Title: Tnxb (Tenascin XB) in Rattus norvegicus

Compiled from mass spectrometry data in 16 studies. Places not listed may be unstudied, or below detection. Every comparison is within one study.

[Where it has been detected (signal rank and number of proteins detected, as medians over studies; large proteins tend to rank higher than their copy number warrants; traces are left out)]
* biotube graft | #43 of 1600 (1 study)
* skeletal muscle | #570 of 3400 (1 study)
* cerebrospinal fluid | #370 of 990 (1 study)
* heart | #1500 of 5400 (4 studies, 940 to 2800)
* left atrium | #1500 of 5600 (1 study)
* right atrium | #1700 of 5700 (1 study)
* right ventricle | #1800 of 5300 (1 study)
* lung | #2100 of 7600 (2 studies, 1400 to 2900)
* left ventricle | #2000 of 5400 (1 study)
* trigeminal ganglion | #2100 of 4800 (1 study)
* bone marrow mesenchymal stromal cells | #2700 of 7300 (1 study)
* prostate | #2000 of 3900 (1 study)
* liver | #2600 of 5300 (2 studies, 2400 to 2900)
* submandibular gland | #2600 of 4700 (1 study)
* kidney | #3100 of 6200 (2 studies, 2900 to 3300)
* spinal cord | #3500 of 6700 (2 studies, 2400 to 4600)

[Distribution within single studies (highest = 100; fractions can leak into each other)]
* skeletal muscle 100, lung 32, kidney 8, testis 4

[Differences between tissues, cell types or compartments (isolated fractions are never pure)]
* lung vs kidney [Rattus norvegicus]: 3.5× higher (n=4)
* leg muscle vs kidney [Rattus norvegicus]: 13× higher (n=4)